**Mus musculus Zinc finger protein 871 (Zfp871) [G5E905]**

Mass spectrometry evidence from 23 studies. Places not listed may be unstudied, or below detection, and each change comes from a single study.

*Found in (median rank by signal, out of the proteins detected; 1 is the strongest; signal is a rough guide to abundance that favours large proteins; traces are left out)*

- MIN6 cells: no. 2600 of 8300 (1 study)
- retina: no. 3100 of 5800 (1 study)
- anterior presomitic mesoderm: no. 3700 of 7500 (1 study)
- T cells: no. 3400 of 6100 (1 study)
- retinal progenitor cells: no. 3000 of 4700 (1 study)
- somites: no. 3900 of 7500 (1 study)
- blood progenitor cells: no. 4200 of 8300 (1 study)
- posterior presomitic mesoderm: no. 4000 of 7400 (1 study)
- bone marrow inflammatory monocytes: no. 4100 of 6700 (1 study)
- hematopoietic progenitor cells: no. 4100 of 6600 (1 study)
- hippocampal neurons: no. 4500 of 8000 (1 study)
- CD4+ T cells: no. 4300 of 7400 (3 studies, 2100 to 4300)
- IMG microglial cells: no. 4600 of 8100 (1 study)
- lymph node T cells: no. 4300 of 7000 (1 study)
- neural progenitor cells: no. 4200 of 6300 (1 study)
- Th2 cells: no. 5000 of 7200 (1 study)
- podocytes: no. 5100 of 7400 (1 study)
- liver: no. 5700 of 8700 (2 studies, 5600 to 5800)
- glomeruli: no. 6200 of 9700 (1 study)
- primary neurons: no. 6300 of 9200 (1 study)

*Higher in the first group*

- mouse embryonic stem cell-derived gastruloids | 120 h vs 0 h | quantified only in 120 h (n=3)
- mouse embryonic stem cell-derived gastruloids | 96 h vs 0 h | quantified only in 96 h (n=3)
- primary hepatocytes isolated from mouse liver, cultured | Lrrc58 siRNA B vs scramble siRNA | 1.6-fold (n=5)
- intestinal epithelial cells isolated from the colon of mice | wild-type Citrobacter rodentium infection vs uninfected | 1.4-fold (n=2)

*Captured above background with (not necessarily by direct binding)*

- streptavidin pull-downs from mouse gastruloids expressing a p300 proximity-labelling fusion | biotin-labelled p300 proximity pull-down vs no-biotin control | 2.9-fold (n=3)